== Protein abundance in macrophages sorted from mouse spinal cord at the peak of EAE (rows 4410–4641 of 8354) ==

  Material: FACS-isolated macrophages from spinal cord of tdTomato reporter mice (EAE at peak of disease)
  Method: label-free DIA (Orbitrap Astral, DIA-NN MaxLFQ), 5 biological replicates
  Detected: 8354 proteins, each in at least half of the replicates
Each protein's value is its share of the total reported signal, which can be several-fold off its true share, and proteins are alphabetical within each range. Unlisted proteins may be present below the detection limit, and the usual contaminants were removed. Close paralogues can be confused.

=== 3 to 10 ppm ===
{"gene name": "Abcg1", "accession": "Q64343"}
{"gene name": "Abhd15", "accession": "Q5F2F2"}
{"gene name": "Acyp1", "accession": "P56376"}
{"gene name": "Afdn", "accession": "Q9QZQ1"}
{"gene name": "Alg8", "accession": "Q6P8H8"}
{"gene name": "Anks1a", "accession": "P59672"}
{"gene name": "Ap5s1", "accession": "Q9D742"}
{"gene name": "Ap5z1", "accession": "Q3U829"}
{"gene name": "Apba3", "accession": "O88888"}
{"gene name": "Arhgap24", "accession": "Q8C4V1"}
{"gene name": "Asf1a", "accession": "Q9CQE6"}
{"gene name": "Atad2", "accession": "Q8CDM1"}
{"gene name": "Bckdha", "accession": "P50136"}
{"gene name": "Brd1", "accession": "G5E8P1"}
{"gene name": "Ca13", "accession": "Q9D6N1"}
{"gene name": "Caap1", "accession": "Q8VDY9"}
{"gene name": "Cav1", "accession": "P49817"}
{"gene name": "Ccdc124", "accession": "Q9D8X2"}
{"gene name": "Ccdc43", "accession": "Q9CR29"}
{"gene name": "Ccrl2", "accession": "O35457"}
{"gene name": "Cdk19", "accession": "Q8BWD8"}
{"gene name": "Cgas", "accession": "Q8C6L5"}
{"gene name": "Cggbp1", "accession": "Q8BHG9"}
{"gene name": "Chek2", "accession": "Q9Z265"}
{"gene name": "Chp1", "accession": "P61022"}
{"gene name": "Clec12a", "accession": "Q504P2"}
{"gene name": "Cln3", "accession": "Q61124"}
{"gene name": "Cltb", "accession": "Q6IRU5"}
{"gene name": "Cnnm4", "accession": "Q69ZF7"}
{"gene name": "Commd10", "accession": "Q8JZY2"}
{"gene name": "Creld1", "accession": "Q91XD7"}
{"gene name": "Cwf19l2", "accession": "Q8BG79"}
{"gene name": "Daam1", "accession": "Q8BPM0"}
{"gene name": "Dcaf13", "accession": "Q6PAC3"}
{"gene name": "Ddx51", "accession": "Q6P9R1"}
{"gene name": "Ddx56", "accession": "Q9D0R4"}
{"gene name": "Derl2", "accession": "Q8BNI4"}
{"gene name": "Dffa", "accession": "O54786"}
{"gene name": "Dffb", "accession": "O54788"}
{"gene name": "Dhx36", "accession": "Q8VHK9"}
{"gene name": "Dmxl1", "accession": "Q6PNC0"}
{"gene name": "Dnaaf10", "accession": "Q8BGF3"}
{"gene name": "Dnm1", "accession": "P39053"}
{"gene name": "Dok2", "accession": "O70469"}
{"gene name": "Dtnbp1", "accession": "Q91WZ8"}
{"gene name": "Dusp12", "accession": "Q9D0T2"}
{"gene name": "Edc3", "accession": "Q8K2D3"}
{"gene name": "Efr3a", "accession": "Q8BG67"}
{"gene name": "Ehmt2", "accession": "Q9Z148"}
{"gene name": "Eif4ebp2", "accession": "P70445"}
{"gene name": "Elp4", "accession": "Q9ER73"}
{"gene name": "Emc10", "accession": "Q3TAS6"}
{"gene name": "Emc6", "accession": "Q9CQW0"}
{"gene name": "Epb41l3", "accession": "Q9WV92"}
{"gene name": "Etnk1", "accession": "Q9D4V0"}
{"gene name": "Extl3", "accession": "Q9WVL6"}
{"gene name": "Fabp7", "accession": "P51880"}
{"gene name": "Fah", "accession": "P35505"}
{"gene name": "Fam98a", "accession": "Q3TJZ6"}
{"gene name": "Fars2", "accession": "Q99M01"}
{"gene name": "Fbxo2", "accession": "Q80UW2"}
{"gene name": "Fbxw11", "accession": "Q5SRY7"}
{"gene name": "Fcho1", "accession": "Q8K285"}
{"gene name": "Fxyd5", "accession": "P97808"}
{"gene name": "Gadd45gip1", "accession": "Q9CR59"}
{"gene name": "Gcc2", "accession": "Q8CHG3"}
{"gene name": "Ggh", "accession": "Q9Z0L8"}
{"gene name": "Ggta1", "accession": "P23336"}
{"gene name": "Gid8", "accession": "Q9D7M1"}
{"gene name": "Gpr37l1", "accession": "Q99JG2"}
{"gene name": "Gpsm3", "accession": "Q3U1Z5"}
{"gene name": "Grn", "accession": "P28798"}
{"gene name": "Gsap", "accession": "Q3TCV3"}
{"gene name": "Gstz1", "accession": "Q9WVL0"}
{"gene name": "Hdhd5", "accession": "Q91WM2"}
{"gene name": "Hint3", "accession": "Q9CPS6"}
{"gene name": "Hira", "accession": "Q61666"}
{"gene name": "Hmgcs1", "accession": "Q8JZK9"}
{"gene name": "Hps5", "accession": "P59438"}
{"gene name": "Idi1", "accession": "P58044"}
{"gene name": "Ireb2", "accession": "Q811J3"}
{"gene name": "Iscu", "accession": "Q9D7P6"}
{"gene name": "Itgb3", "accession": "O54890"}
{"gene name": "Itih4", "accession": "A6X935"}
{"gene name": "Jtb", "accession": "O88824"}
{"gene name": "Kbtbd11", "accession": "Q8BNW9"}
{"gene name": "Klhl9", "accession": "Q6ZPT1"}
{"gene name": "Krtcap2", "accession": "Q5RL79"}
{"gene name": "Larp4b", "accession": "Q6A0A2"}
{"gene name": "Lrrc41", "accession": "Q8K1C9"}
{"gene name": "Lrrc8a", "accession": "Q80WG5"}
{"gene name": "Mafg", "accession": "O54790"}
{"gene name": "Mak16", "accession": "Q8BGS0"}
{"gene name": "Maob", "accession": "Q8BW75"}
{"gene name": "Map3k8", "accession": "Q07174"}
{"gene name": "Mapk8", "accession": "Q91Y86"}
{"gene name": "Mcrs1", "accession": "Q99L90"}
{"gene name": "Mettl13", "accession": "Q91YR5"}
{"gene name": "Mettl14", "accession": "Q3UIK4"}
{"gene name": "Mocs3", "accession": "A2BDX3"}
{"gene name": "Mpv17", "accession": "P19258"}
{"gene name": "Mrpl33", "accession": "Q9CQP0"}
{"gene name": "Mrps16", "accession": "Q9CPX7"}
{"gene name": "Mrps23", "accession": "Q8VE22"}
{"gene name": "Mrps24", "accession": "Q9CQV5"}
{"gene name": "Mrps28", "accession": "Q9CY16"}
{"gene name": "Mrps35", "accession": "Q8BJZ4"}
{"gene name": "Mrps9", "accession": "Q9D7N3"}
{"gene name": "Mthfd2", "accession": "P18155"}
{"gene name": "Mtmr14", "accession": "Q8VEL2"}
{"gene name": "Nacc1", "accession": "Q7TSZ8"}
{"gene name": "Ncdn", "accession": "Q9Z0E0"}
{"gene name": "Ndst2", "accession": "P52850"}
{"gene name": "Ndufb1", "accession": "P0DN34"}
{"gene name": "Nek6", "accession": "Q9ES70"}
{"gene name": "Nfam1", "accession": "Q8R4V1"}
{"gene name": "Nkiras2", "accession": "Q9CR56"}
{"gene name": "Nlrc5", "accession": "C3VPR6"}
{"gene name": "Nmd3", "accession": "Q99L48"}
{"gene name": "Nme6", "accession": "O88425"}
{"gene name": "Nol7", "accession": "Q9D7Z3"}
{"gene name": "Nt5dc3", "accession": "Q3UHB1"}
{"gene name": "P2ry13", "accession": "Q9D8I2"}
{"gene name": "Padi4", "accession": "Q9Z183"}
{"gene name": "Pan3", "accession": "Q640Q5"}
{"gene name": "Pank2", "accession": "Q7M753"}
{"gene name": "Parp2", "accession": "O88554"}
{"gene name": "Pc", "accession": "Q05920"}
{"gene name": "Pctp", "accession": "P53808"}
{"gene name": "Pde3b", "accession": "Q61409"}
{"gene name": "Pdlim1", "accession": "O70400"}
{"gene name": "Pdlim4", "accession": "P70271"}
{"gene name": "Pdzd8", "accession": "B9EJ80"}
{"gene name": "Phkg2", "accession": "Q9DB30"}
{"gene name": "Pim1", "accession": "P06803"}
{"gene name": "Pnpla2", "accession": "Q8BJ56"}
{"gene name": "Polr1d", "accession": "P97304"}
{"gene name": "Polr1f", "accession": "Q78WZ7"}
{"gene name": "Pou2f2", "accession": "Q00196"}
{"gene name": "Ppp1r10", "accession": "Q80W00"}
{"gene name": "Ppp1r8", "accession": "Q8R3G1"}
{"gene name": "Prelid1", "accession": "Q8R107"}
{"gene name": "Prmt3", "accession": "Q922H1"}
{"gene name": "Qrich1", "accession": "Q3UA37"}
{"gene name": "Qrsl1", "accession": "Q9CZN8"}
{"gene name": "Qsox2", "accession": "Q3TMX7"}
{"gene name": "Rab3c", "accession": "P62823"}
{"gene name": "Ralgapb", "accession": "Q8BQZ4"}
{"gene name": "Rasa2", "accession": "P58069"}
{"gene name": "Rbm10", "accession": "Q99KG3"}
{"gene name": "Rbm4", "accession": "Q8C7Q4"}
{"gene name": "Rbm7", "accession": "Q9CQT2"}
{"gene name": "Rcbtb2", "accession": "Q99LJ7"}
{"gene name": "Rcor3", "accession": "Q6PGA0"}
{"gene name": "Reps1", "accession": "O54916"}
{"gene name": "Rexo4", "accession": "Q6PAQ4"}
{"gene name": "Rfk", "accession": "Q8CFV9"}
{"gene name": "Rictor", "accession": "Q6QI06"}
{"gene name": "Ripk2", "accession": "P58801"}
{"gene name": "Rmnd5a", "accession": "Q80YQ8"}
{"gene name": "Rnaseh2a", "accession": "Q9CWY8"}
{"gene name": "Rnf135", "accession": "Q9CWS1"}
{"gene name": "Rnf146", "accession": "Q9CZW6"}
{"gene name": "Rpf1", "accession": "Q7TND5"}
{"gene name": "Rrp1b", "accession": "Q91YK2"}
{"gene name": "Rsrc1", "accession": "Q9DBU6"}
{"gene name": "Rxrb", "accession": "P28704"}
{"gene name": "S1pr2", "accession": "P52592"}
{"gene name": "Samsn1", "accession": "P57725"}
{"gene name": "Sap130", "accession": "Q8BIH0"}
{"gene name": "Saraf", "accession": "Q8R3Q0"}
{"gene name": "Sco1", "accession": "Q5SUC9"}
{"gene name": "Sde2", "accession": "Q8K1J5"}
{"gene name": "Selenoo", "accession": "Q9DBC0"}
{"gene name": "Sirt1", "accession": "Q923E4"}
{"gene name": "Sirt7", "accession": "Q8BKJ9"}
{"gene name": "Slc22a4", "accession": "Q9Z306"}
{"gene name": "Slc35a2", "accession": "Q9R0M8"}
{"gene name": "Slc35a3", "accession": "Q8R1T4"}
{"gene name": "Slc35e1", "accession": "Q8CD26"}
{"gene name": "Slc36a1", "accession": "Q8K4D3"}
{"gene name": "Slc4a2", "accession": "P13808"}
{"gene name": "Slc9a9", "accession": "Q8BZ00"}
{"gene name": "Smg7", "accession": "Q5RJH6"}
{"gene name": "Smg9", "accession": "Q9DB90"}
{"gene name": "Sort1", "accession": "Q6PHU5"}
{"gene name": "Spart", "accession": "Q8R1X6"}
{"gene name": "Spast", "accession": "Q9QYY8"}
{"gene name": "Spg11", "accession": "Q3UHA3"}
{"gene name": "Spns1", "accession": "Q8R0G7"}
{"gene name": "Srf", "accession": "Q9JM73"}
{"gene name": "Ssh3", "accession": "Q8K330"}
{"gene name": "Stap1", "accession": "Q9JM90"}
{"gene name": "Stat4", "accession": "P42228"}
{"gene name": "Stk17b", "accession": "Q8BG48"}
{"gene name": "Stk26", "accession": "Q99JT2"}
{"gene name": "Stx2", "accession": "Q00262"}
{"gene name": "Syap1", "accession": "Q9D5V6"}
{"gene name": "Syn1", "accession": "O88935"}
{"gene name": "Tab1", "accession": "Q8CF89"}
{"gene name": "Tbc1d8b", "accession": "A3KGB4"}
{"gene name": "Tec", "accession": "P24604"}
{"gene name": "Tlr8", "accession": "P58682"}
{"gene name": "Tm7sf3", "accession": "Q9CRG1"}
{"gene name": "Tmem135", "accession": "Q9CYV5"}
{"gene name": "Tmem260", "accession": "Q8BMD6"}
{"gene name": "Tmem268", "accession": "Q8R239"}
{"gene name": "Tmem86a", "accession": "Q9D8N3"}
{"gene name": "Tmub1", "accession": "Q9JMG3"}
{"gene name": "Tns1", "accession": "E9Q0S6"}
{"gene name": "Traf3", "accession": "Q60803"}
{"gene name": "Trmt5", "accession": "Q9D0C4"}
{"gene name": "Trpm2", "accession": "Q91YD4"}
{"gene name": "Ttc7a", "accession": "Q8BGB2"}
{"gene name": "Txndc9", "accession": "Q9CQ79"}
{"gene name": "Ube3c", "accession": "Q80U95"}
{"gene name": "Ubr1", "accession": "O70481"}
{"gene name": "Uhrf2", "accession": "Q7TMI3"}
{"gene name": "Usp12", "accession": "Q9D9M2"}
{"gene name": "Usp16", "accession": "Q99LG0"}
{"gene name": "Usp3", "accession": "Q91W36"}
{"gene name": "Utp6", "accession": "Q8VCY6"}
{"gene name": "Vma12", "accession": "Q5SYH2"}
{"gene name": "Wbp2", "accession": "P97765"}
{"gene name": "Wdr4", "accession": "Q9EP82"}
{"gene name": "Wdsub1", "accession": "Q9D0I6"}
{"gene name": "Wipi2", "accession": "Q80W47"}
{"gene name": "Zeb2", "accession": "Q9R0G7"}
{"gene name": "Zfx", "accession": "P17012"}
{"gene name": "Zmym2", "accession": "Q9CU65"}
{"gene name": "Znf598", "accession": "Q80YR4"}
{"gene name": "Znf787", "accession": "Q8BIF9"}